**Bacillus subtilis cysK (Cysteine synthase)**

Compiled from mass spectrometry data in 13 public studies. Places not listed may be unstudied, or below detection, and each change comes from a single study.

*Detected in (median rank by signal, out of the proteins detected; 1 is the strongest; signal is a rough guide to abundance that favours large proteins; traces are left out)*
* pellicle biofilm | #8 of 2500 (1 study)
* cultured cells | #200 of 1700 (7 studies, 74 to 500)
* spores and germinating cells | #340 of 1500 (1 study)
* spores | #590 of 1500 (2 studies, 260 to 910)

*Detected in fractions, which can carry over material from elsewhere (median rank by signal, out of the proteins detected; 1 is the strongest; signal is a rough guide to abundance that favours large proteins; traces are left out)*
* cultured cells, soluble fraction | #120 of 1700 (1 study)
* cultured cells, cytosol | #110 of 930 (2 studies, 99 to 110)

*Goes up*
* Bacillus subtilis PY79 wild-type cells | 3% ethanol (60 min) vs untreated | 1.6× (n=3)
* Bacillus subtilis PY79 cells with clean deletion of rsbRA-rsbS and all other stressosome components | 3% ethanol (60 min) vs untreated, in stressosome deletion strain | 1.7× (n=3)
* Bacillus subtilis PY79 cells with stop codons in rsbRA and rsbS and deletion of other stressosome components | 3% ethanol (60 min) vs untreated, in rsbRA/rsbS stop-codon strain | 1.5× (n=3)
* Bacillus subtilis cultures grown in LB medium at 37 °C | 30 min at 54 °C vs before heat shock, wild type | 3.2× (n=3)
* Bacillus subtilis cultures grown in LB medium at 37 °C | 60 min at 54 °C vs before heat shock, wild type | 4.3× (n=3)
* Bacillus subtilis cultures grown in LB medium at 37 °C | 30 min at 54 °C vs before heat shock, ymcA deletion | 2.5× (n=3)
* Bacillus subtilis cultures grown in LB medium at 37 °C | 60 min at 54 °C vs before heat shock, ymcA deletion | 3.2× (n=3)
* Bacillus subtilis 168 cells grown in LB | transition phase vs late exponential phase, wild type | 1.8× (n=4)
* Bacillus subtilis 168 cells grown in LB | transition phase vs late exponential phase, ymcA deletion | 1.5× (n=4)

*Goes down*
* Bacillus subtilis 168 cells grown in LB | ymcA deletion vs wild type, late exponential phase | 1.9× (n=4)
* Bacillus subtilis 168 cells grown in LB | ymcA deletion vs (p)ppGpp0 parent, late exponential phase | 1.9× (n=4)